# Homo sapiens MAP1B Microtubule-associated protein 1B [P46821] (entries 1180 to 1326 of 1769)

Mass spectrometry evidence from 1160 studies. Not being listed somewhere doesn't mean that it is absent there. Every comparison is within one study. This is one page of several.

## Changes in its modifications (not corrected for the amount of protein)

S1322 phosphorylation (P46821): hydrocortisone (2.75 µM, 48 h) vs vehicle — human H1944 lung adenocarcinoma cells grown after hormone deprivation — 2.8× lower (n=3)
S1322 phosphorylation (P46821): Salmonella infection (30 min) vs uninfected — human HCT116 cells — 1.5× higher (n=3)
S1322 phosphorylation (P46821): kinase-dead DYRK1A(K188R)-SFB vs wild-type DYRK1A-SFB overexpression — human RPE-1 retinal pigment epithelial cells — 1.5× higher (n=4)
S1322 phosphorylation (P46821): 2 µM rosiglitazone vs solvent control — differentiated human SGBS adipocytes at day 12 — 3.5× lower (n=4)
S1322 phosphorylation (P46821): differentiated adipocytes (solvent) vs preadipocytes — differentiated human SGBS adipocytes at day 12 vs human SGBS preadipocytes — 2.4× higher (n=4)
S1322 phosphorylation (P46821): 4 days vs 0 min of differentiation — human pluripotent stem cells differentiating into cerebral organoids — 1.6× higher (n=4)
S1322 phosphorylation (P46821): 8 days vs 0 min of differentiation — human pluripotent stem cells differentiating into cerebral organoids — 2× higher (n=4)
S1330 phosphorylation (P46821): 2 µM rosiglitazone vs solvent control — differentiated human SGBS adipocytes at day 12 — 3.2× lower (n=4)
S1330 phosphorylation (P46821): differentiated adipocytes (solvent) vs preadipocytes — differentiated human SGBS adipocytes at day 12 vs human SGBS preadipocytes — 2.2× higher (n=4)
S1339 phosphorylation (P46821): SARS-CoV-2 infection (24 h) vs mock — human A549-ACE2 cells — 2.8× higher (n=3)
S1339 phosphorylation (P46821): monkeypox virus infection (24 h) vs mock — human foreskin fibroblast HFF-1 cells — quantified only in mock 24 h (n=5)
S1339 phosphorylation (P46821): USP7 inhibitor (4 h) vs untreated — human retinal pigment epithelial cells — 1.3× lower (n=2)
S1339 phosphorylation (P46821): 8 days vs 0 min of differentiation — human pluripotent stem cells differentiating into cerebral organoids — 1.9× higher (n=4)
S1339 and/or T1341 phosphorylation (P46821): 2 µM rosiglitazone vs solvent control — differentiated human SGBS adipocytes at day 12 — 3.2× lower (n=4)
S1339 and/or T1341 phosphorylation (P46821): differentiated adipocytes (solvent) vs preadipocytes — differentiated human SGBS adipocytes at day 12 vs human SGBS preadipocytes — 2.5× higher (n=4)
S1362 phosphorylation (P46821): 10% serum (10 min) vs untreated — human cardiac myocytes (HCM) in culture — 2× higher (n=4)
S1362 phosphorylation (P46821): 10% serum (10 min) vs untreated — human ML-1 cells — 3.1× higher (n=4)
S1376 phosphorylation (P46821): CT45 siRNA vs control siRNA, untreated — human 59M ovarian cancer cells — 2.1× higher (n=4)
S1376 phosphorylation (P46821): CT45 siRNA vs control siRNA, carboplatin — human 59M ovarian cancer cells — 2.1× higher (n=4)
S1376 phosphorylation (P46821): monkeypox virus infection (24 h) vs mock — human foreskin fibroblast HFF-1 cells — 1.9× lower (n=5)
S1376 phosphorylation (P46821): DYRK1B-SFB overexpression (doxycycline, 36 h) vs DYRK1B control line — human RPE1 epithelial cells — 1.4× higher (n=2)
S1376 phosphorylation (P46821): DYRK1A(WT)-SFB overexpression vs parental — human RPE-1 retinal pigment epithelial cells — 2.2× higher (n=4)
S1376 phosphorylation (P46821): kinase-dead DYRK1A(K188R)-SFB vs wild-type DYRK1A-SFB overexpression — human RPE-1 retinal pigment epithelial cells — 2.2× lower (n=4)
S1376 phosphorylation (P46821): 2 µM rosiglitazone vs solvent control — differentiated human SGBS adipocytes at day 12 — 8.5× lower (n=4)
S1376 phosphorylation (P46821): differentiated adipocytes (solvent) vs preadipocytes — differentiated human SGBS adipocytes at day 12 vs human SGBS preadipocytes — 3.2× higher (n=4)
S1376 phosphorylation (P46821): 10 µM L41 (72 h) vs untreated — human U251 glioblastoma cells — 2.1× lower (n=4)
S1378 phosphorylation (P46821): CT45 siRNA vs control siRNA, untreated — human 59M ovarian cancer cells — 1.7× higher (n=4)
S1378 phosphorylation (P46821): SARS-CoV-2 infection (24 h) vs mock — human A549-ACE2 cells — 3.2× higher (n=3)
S1378 phosphorylation (P46821): CRP-XL (10 µg/ml, 5 min) vs resting — washed blood platelets from healthy adult volunteers — 1.4× lower (n=5)
S1378 phosphorylation (P46821): monkeypox virus infection (24 h) vs mock — human foreskin fibroblast HFF-1 cells — 1.8× higher (n=5)
S1378 phosphorylation (P46821): DYRK1B-SFB overexpression (doxycycline, 36 h) vs DYRK1B control line — human RPE1 epithelial cells — 1.6× higher (n=2)
S1378 phosphorylation (P46821): DYRK1A(WT)-SFB overexpression vs parental — human RPE-1 retinal pigment epithelial cells — 2× higher (n=4)
S1378 phosphorylation (P46821): kinase-dead DYRK1A(K188R)-SFB vs wild-type DYRK1A-SFB overexpression — human RPE-1 retinal pigment epithelial cells — 1.9× lower (n=4)
S1378 phosphorylation (P46821): 2 µM rosiglitazone vs solvent control — differentiated human SGBS adipocytes at day 12 — 3.7× lower (n=4)
S1378 phosphorylation (P46821): differentiated adipocytes (solvent) vs preadipocytes — differentiated human SGBS adipocytes at day 12 vs human SGBS preadipocytes — 2.4× higher (n=4)
S1378 phosphorylation (P46821): 4 days vs 0 min of differentiation — human pluripotent stem cells differentiating into cerebral organoids — 2× higher (n=4)
S1378 phosphorylation (P46821): 8 days vs 0 min of differentiation — human pluripotent stem cells differentiating into cerebral organoids — 3.7× higher (n=4)
S1387 phosphorylation (P46821): DYRK1B-SFB overexpression (doxycycline, 36 h) vs DYRK1B control line — human RPE1 epithelial cells — 1.5× higher (n=2)
S1387 phosphorylation (P46821): 2 µM rosiglitazone vs solvent control — differentiated human SGBS adipocytes at day 12 — 3.8× lower (n=4)
S1387 phosphorylation (P46821): differentiated adipocytes (solvent) vs preadipocytes — differentiated human SGBS adipocytes at day 12 vs human SGBS preadipocytes — 4.1× higher (n=4)
S1389 phosphorylation (P46821): CT45 siRNA vs control siRNA, carboplatin — human 59M ovarian cancer cells — 1.6× higher (n=4)
S1389 phosphorylation (P46821): SARS-CoV-2 infection (24 h) vs mock — human A549-ACE2 cells — 3.4× higher (n=3)
S1389 phosphorylation (P46821): monkeypox virus infection (24 h) vs mock — human foreskin fibroblast HFF-1 cells — 1.9× higher (n=5)
S1389 phosphorylation (P46821): 2 µM rosiglitazone vs solvent control — differentiated human SGBS adipocytes at day 12 — 3.7× lower (n=4)
S1389 phosphorylation (P46821): differentiated adipocytes (solvent) vs preadipocytes — differentiated human SGBS adipocytes at day 12 vs human SGBS preadipocytes — 2.8× higher (n=4)
S1389 phosphorylation (P46821): 4 days vs 0 min of differentiation — human pluripotent stem cells differentiating into cerebral organoids — 1.6× higher (n=4)
S1389 phosphorylation (P46821): 8 days vs 0 min of differentiation — human pluripotent stem cells differentiating into cerebral organoids — 2.6× higher (n=4)
S1396 phosphorylation (P46821): osimertinib-resistant AZR4 vs sensitive parental, both treated with 50 nM osimertinib for 1 h — human H1975 lung adenocarcinoma cells — 2.2× lower (n=3)
S1396 phosphorylation (P46821): monkeypox virus infection (24 h) vs mock — human foreskin fibroblast HFF-1 cells — 1.7× higher (n=5)
S1396 phosphorylation (P46821): USP7 inhibitor (2 h) vs untreated — human retinal pigment epithelial cells — 1.4× higher (n=3)
S1396 phosphorylation (P46821): okadaic acid vs untreated — human retinal pigment epithelial cells — 1.7× lower (n=3)
S1396 phosphorylation (P46821): 2 µM rosiglitazone vs solvent control — differentiated human SGBS adipocytes at day 12 — 8.4× lower (n=4)
S1396 phosphorylation (P46821): differentiated adipocytes (solvent) vs preadipocytes — differentiated human SGBS adipocytes at day 12 vs human SGBS preadipocytes — 2× higher (n=4)
S1400 phosphorylation (P46821): osimertinib-resistant AZR4 vs sensitive parental, both treated with 50 nM osimertinib for 1 h — human H1975 lung adenocarcinoma cells — 2.4× lower (n=3)
S1400 phosphorylation (P46821): MRTX1257 (24 h) vs DMSO — human NCI-H358 lung cancer cells — 2.1× lower (n=4)
S1400 phosphorylation (P46821): Salmonella infection (30 min) vs uninfected — human HCT116 cells — 2.7× lower (n=3)
S1400 phosphorylation (P46821): monkeypox virus infection (24 h) vs mock — human foreskin fibroblast HFF-1 cells — 1.8× higher (n=5)
S1400 phosphorylation (P46821): okadaic acid vs untreated — human retinal pigment epithelial cells — 2.3× lower (n=3)
S1400 phosphorylation (P46821): 2 µM rosiglitazone vs solvent control — differentiated human SGBS adipocytes at day 12 — 4.8× lower (n=4)
S1400 phosphorylation (P46821): differentiated adipocytes (solvent) vs preadipocytes — differentiated human SGBS adipocytes at day 12 vs human SGBS preadipocytes — 2.4× higher (n=4)
S1400 phosphorylation (P46821): 8 days vs 0 min of differentiation — human pluripotent stem cells differentiating into cerebral organoids — 2.5× higher (n=4)
S1406 phosphorylation (P46821): CT45 siRNA vs control siRNA, carboplatin — human 59M ovarian cancer cells — 2.9× higher (n=4)
S1421 phosphorylation (P46821): CT45 siRNA vs control siRNA, carboplatin — human 59M ovarian cancer cells — 2.2× higher (n=4)
S1421 phosphorylation (P46821): 10% serum (10 min) vs untreated — human cardiac myocytes (HCM) in culture — 2.7× lower (n=4)
S1421 phosphorylation (P46821): 2 µM rosiglitazone vs solvent control — differentiated human SGBS adipocytes at day 12 — 4.6× lower (n=4)
S1421 phosphorylation (P46821): 10 µM L41 (72 h) vs untreated — human U251 glioblastoma cells — 2.1× lower (n=4)
S1421 phosphorylation (P46821): 10 µM ALGERNON (72 h) vs untreated — human U251 glioblastoma cells — 1.9× lower (n=4)
S1427 phosphorylation (P46821): RICTOR shRNA vs scrambled shRNA, both not irradiated — human ACHN kidney cancer cells with RICTOR shRNA vs human ACHN kidney cancer cells with scrambled shRNA — 2.3× lower (n=4)
S1427 phosphorylation (P46821): CRP-XL (10 µg/ml, 5 min) vs resting — washed blood platelets from healthy adult volunteers — 2× lower (n=5)
S1427 phosphorylation (P46821): MRTX1257 (72 h) vs DMSO — human NCI-H358 lung cancer cells — 1.4× lower (n=4)
S1427 phosphorylation (P46821): PIM3 overexpression vs control — human liver cancer cells — 8.1× lower (n=3)
S1427 phosphorylation (P46821): USP7 inhibitor (2 h) vs untreated — human retinal pigment epithelial cells — 1.5× higher (n=3)
S1427 phosphorylation (P46821): USP7 inhibitor (4 h) vs untreated — human retinal pigment epithelial cells — 1.8× higher (n=2)
S1427 phosphorylation (P46821): okadaic acid vs untreated — human retinal pigment epithelial cells — 1.6× higher (n=3)
S1427 phosphorylation (P46821): DYRK1B-SFB overexpression (doxycycline, 36 h) vs DYRK1B control line — human RPE1 epithelial cells — 1.7× higher (n=2)
S1427 phosphorylation (P46821): DYRK1A(WT)-SFB overexpression vs parental — human RPE-1 retinal pigment epithelial cells — 2.3× higher (n=4)
S1427 phosphorylation (P46821): kinase-dead DYRK1A(K188R)-SFB vs wild-type DYRK1A-SFB overexpression — human RPE-1 retinal pigment epithelial cells — 2.6× lower (n=4)
S1427 phosphorylation (P46821): 2 µM rosiglitazone vs solvent control — differentiated human SGBS adipocytes at day 12 — 4.1× lower (n=4)
S1427 phosphorylation (P46821): 4 days vs 0 min of differentiation — human pluripotent stem cells differentiating into cerebral organoids — 1.8× higher (n=4)
S1427 phosphorylation (P46821): 8 days vs 0 min of differentiation — human pluripotent stem cells differentiating into cerebral organoids — 3.8× higher (n=4)
S1427 phosphorylation (P46821): 10 µM L41 (72 h) vs untreated — human U251 glioblastoma cells — 1.9× lower (n=4)
S1427 phosphorylation (P46821): 10 µM ALGERNON (72 h) vs untreated — human U251 glioblastoma cells — 1.6× lower (n=4)
S1427 phosphorylation (P46821): SP600125 (10 µM, 48 h) vs DMSO — human U2OS cells — 1.4× lower (n=3)
S1427 phosphorylation (P46821): thapsigargin (1 h) vs DMSO control — human U2OS cells — 2.8× lower (n=4)
S1438 phosphorylation (P46821): hypoxia and glucose deprivation vs normoxia and glucose-replete — human 5637 bladder cancer cells — 3.3× higher (n=3)
S1438 phosphorylation (P46821): CT45 siRNA vs control siRNA, untreated — human 59M ovarian cancer cells — 2× higher (n=4)
S1438 phosphorylation (P46821): CT45 siRNA vs control siRNA, carboplatin — human 59M ovarian cancer cells — 2.3× higher (n=4)
S1438 phosphorylation (P46821): okadaic acid vs untreated — human retinal pigment epithelial cells — 1.3× lower (n=3)
S1438 phosphorylation (P46821): DYRK1A(WT)-SFB overexpression vs parental — human RPE-1 retinal pigment epithelial cells — 1.5× higher (n=4)
S1438 phosphorylation (P46821): kinase-dead DYRK1A(K188R)-SFB vs wild-type DYRK1A-SFB overexpression — human RPE-1 retinal pigment epithelial cells — 1.6× lower (n=4)
S1438 phosphorylation (P46821): 2 µM rosiglitazone vs solvent control — differentiated human SGBS adipocytes at day 12 — 4.6× lower (n=4)
S1438 phosphorylation (P46821): differentiated adipocytes (solvent) vs preadipocytes — differentiated human SGBS adipocytes at day 12 vs human SGBS preadipocytes — 3× higher (n=4)
S1438 phosphorylation (P46821): 4 days vs 0 min of differentiation — human pluripotent stem cells differentiating into cerebral organoids — 1.3× higher (n=4)
S1438 phosphorylation (P46821): 8 days vs 0 min of differentiation — human pluripotent stem cells differentiating into cerebral organoids — 1.7× higher (n=4)
S1438 and/or S1443 phosphorylation (P46821): calcium ionophore-derived EVs (30 min) vs PBS — human HMEC-1 microvascular endothelial cells — 2.8× lower (n=3)
S1443 phosphorylation (P46821): CT45 siRNA vs control siRNA, untreated — human 59M ovarian cancer cells — 2.2× higher (n=4)
S1443 phosphorylation (P46821): CT45 siRNA vs control siRNA, carboplatin — human 59M ovarian cancer cells — 2.5× higher (n=4)
S1443 phosphorylation (P46821): USP7 inhibitor (2 h) vs untreated — human retinal pigment epithelial cells — 1.5× higher (n=3)
S1443 phosphorylation (P46821): USP7 inhibitor (4 h) vs untreated — human retinal pigment epithelial cells — 1.4× higher (n=2)
S1443 phosphorylation (P46821): kinase-dead DYRK1A(K188R)-SFB vs wild-type DYRK1A-SFB overexpression — human RPE-1 retinal pigment epithelial cells — 2.4× lower (n=4)
S1443 phosphorylation (P46821): 2 µM rosiglitazone vs solvent control — differentiated human SGBS adipocytes at day 12 — 5.9× lower (n=4)
S1443 phosphorylation (P46821): differentiated adipocytes (solvent) vs preadipocytes — differentiated human SGBS adipocytes at day 12 vs human SGBS preadipocytes — 3.7× higher (n=4)
S1443 phosphorylation (P46821): 4 days vs 0 min of differentiation — human pluripotent stem cells differentiating into cerebral organoids — 1.5× higher (n=4)
S1443 phosphorylation (P46821): 8 days vs 0 min of differentiation — human pluripotent stem cells differentiating into cerebral organoids — 2.1× higher (n=4)
S1452 phosphorylation (P46821): 2 µM rosiglitazone vs solvent control — differentiated human SGBS adipocytes at day 12 — 2× lower (n=4)
S1462 phosphorylation (P46821): vvDD-IL2 vaccinia virus infection vs mock — human PANC-1 pancreatic carcinoma cells — 1.8× higher (n=4)
S1486 phosphorylation (P46821): 10% serum (10 min) vs untreated — human cardiac myocytes (HCM) in culture — 47× lower (n=4)
S1486 phosphorylation (P46821): monkeypox virus infection (24 h) vs mock — human foreskin fibroblast HFF-1 cells — quantified only in MPXV 24 h (n=5)
S1486 phosphorylation (P46821): vvDD-IL2 vaccinia virus infection vs mock — human PANC-1 pancreatic carcinoma cells — 3.1× higher (n=4)
S1486 phosphorylation (P46821): USP7 inhibitor (2 h) vs untreated — human retinal pigment epithelial cells — 1.4× higher (n=3)
S1486 phosphorylation (P46821): okadaic acid vs untreated — human retinal pigment epithelial cells — 3.1× higher (n=3)
S1501 phosphorylation (P46821): MRTX1257 (72 h) vs DMSO — human NCI-H358 lung cancer cells — 1.7× lower (n=4)
S1501 phosphorylation (P46821): monkeypox virus infection (24 h) vs mock — human foreskin fibroblast HFF-1 cells — 1.7× higher (n=5)
S1501 phosphorylation (P46821): calcium ionophore-derived EVs (30 min) vs PBS — human HMEC-1 microvascular endothelial cells — 1.7× higher (n=3)
S1501 phosphorylation (P46821): okadaic acid vs untreated — human retinal pigment epithelial cells — 1.5× lower (n=3)
S1501 phosphorylation (P46821): 2 µM rosiglitazone vs solvent control — differentiated human SGBS adipocytes at day 12 — 2.8× lower (n=4)
S1501 phosphorylation (P46821): 4 days vs 0 min of differentiation — human pluripotent stem cells differentiating into cerebral organoids — 2× higher (n=4)
S1501 phosphorylation (P46821): 8 days vs 0 min of differentiation — human pluripotent stem cells differentiating into cerebral organoids — 4.4× higher (n=4)
S1508 phosphorylation (P46821): MitoQ vs untreated — human BE(2)-C MYCN-amplified neuroblastoma cells — quantified only in MitoQ (n=3)
S1512 phosphorylation (P46821): USP7 inhibitor (2 h) vs untreated — human retinal pigment epithelial cells — 1.6× higher (n=3)
S1512 phosphorylation (P46821): USP7 inhibitor (4 h) vs untreated — human retinal pigment epithelial cells — 1.8× higher (n=2)
S1512 phosphorylation (P46821): okadaic acid vs untreated — human retinal pigment epithelial cells — 2.5× higher (n=3)
S1520 phosphorylation (P46821): 10% serum (10 min) vs untreated — human cardiac myocytes (HCM) in culture — 2.5× higher (n=4)
S1520 phosphorylation (P46821): 10% serum (10 min) vs untreated — human ML-1 cells — 5.7× higher (n=4)
S1520 phosphorylation (P46821): okadaic acid vs untreated — human retinal pigment epithelial cells — 9.1× higher (n=3)
S1522 phosphorylation (P46821): vvDD-IL2 vaccinia virus infection vs mock — human PANC-1 pancreatic carcinoma cells — 2.3× higher (n=4)
S1618 phosphorylation (P46821): CT45 siRNA vs control siRNA, untreated — human 59M ovarian cancer cells — 2.9× higher (n=4)
S1618 phosphorylation (P46821): CT45 siRNA vs control siRNA, carboplatin — human 59M ovarian cancer cells — 4.2× higher (n=4)
S1620 phosphorylation (P46821): CT45 siRNA vs control siRNA, untreated — human 59M ovarian cancer cells — 3× higher (n=4)
S1620 phosphorylation (P46821): CT45 siRNA vs control siRNA, carboplatin — human 59M ovarian cancer cells — 4.5× higher (n=4)
S1620 phosphorylation (P46821): 10% serum (10 min) vs untreated — human cardiac myocytes (HCM) in culture — 1.5× lower (n=4)
S1620 phosphorylation (P46821): 2 µM rosiglitazone vs solvent control — differentiated human SGBS adipocytes at day 12 — 2.9× lower (n=4)
S1620 phosphorylation (P46821): differentiated adipocytes (solvent) vs preadipocytes — differentiated human SGBS adipocytes at day 12 vs human SGBS preadipocytes — 3.3× higher (n=4)
S1625 phosphorylation (P46821): USP7 inhibitor (2 h) vs untreated — human retinal pigment epithelial cells — 1.5× higher (n=3)
S1625 phosphorylation (P46821): USP7 inhibitor (4 h) vs untreated — human retinal pigment epithelial cells — 2.5× higher (n=2)
S1625 phosphorylation (P46821): kinase-dead DYRK1A(K188R)-SFB vs wild-type DYRK1A-SFB overexpression — human RPE-1 retinal pigment epithelial cells — 1.6× higher (n=4)
S1625 phosphorylation (P46821): 2 µM rosiglitazone vs solvent control — differentiated human SGBS adipocytes at day 12 — 5.3× lower (n=4)
S1625 phosphorylation (P46821): differentiated adipocytes (solvent) vs preadipocytes — differentiated human SGBS adipocytes at day 12 vs human SGBS preadipocytes — 4.2× higher (n=4)
S1625 phosphorylation (P46821): 8 days vs 0 min of differentiation — human pluripotent stem cells differentiating into cerebral organoids — 2× higher (n=4)
S1644 phosphorylation (P46821): 2 µM rosiglitazone vs solvent control — differentiated human SGBS adipocytes at day 12 — 10× lower (n=4)
S1644 phosphorylation (P46821): differentiated adipocytes (solvent) vs preadipocytes — differentiated human SGBS adipocytes at day 12 vs human SGBS preadipocytes — 4.2× higher (n=4)
S1646 phosphorylation (P46821): okadaic acid vs untreated — human retinal pigment epithelial cells — 2.1× higher (n=3)
S1653 phosphorylation (P46821): DYRK1B-SFB overexpression (doxycycline, 36 h) vs DYRK1B control line — human RPE1 epithelial cells — 1.4× lower (n=2)
S1653 phosphorylation (P46821): kinase-dead DYRK1A(K188R)-SFB vs wild-type DYRK1A-SFB overexpression — human RPE-1 retinal pigment epithelial cells — 1.5× higher (n=4)
S1653 phosphorylation (P46821): 2 µM rosiglitazone vs solvent control — differentiated human SGBS adipocytes at day 12 — 9.7× lower (n=4)
S1653 phosphorylation (P46821): differentiated adipocytes (solvent) vs preadipocytes — differentiated human SGBS adipocytes at day 12 vs human SGBS preadipocytes — 4.6× higher (n=4)
S1653 phosphorylation (P46821): 4 days vs 0 min of differentiation — human pluripotent stem cells differentiating into cerebral organoids — 1.5× higher (n=4)